**Pseudomonas putida Ribosomal RNA large subunit methyltransferase M (rlmM)**

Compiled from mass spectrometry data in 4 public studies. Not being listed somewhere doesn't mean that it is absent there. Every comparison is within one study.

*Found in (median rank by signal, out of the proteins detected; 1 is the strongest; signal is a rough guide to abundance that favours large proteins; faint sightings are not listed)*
* cultured cells  #1500 of 2600 (3 studies, 910 to 2500)

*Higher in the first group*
* 24 h vs 8 h in tubes [Pseudomonas putida KT2440 engineered strain 2595]: 6.8× (n=3)
* 48 h vs 8 h in tubes [Pseudomonas putida KT2440 engineered strain 2595]: 5.8× (n=3)

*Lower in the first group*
* 0.2 mM NaF vs no NaF in crcB deletion [Pseudomonas putida KT2440 cells in early exponential growth]: 1.5× (n=3)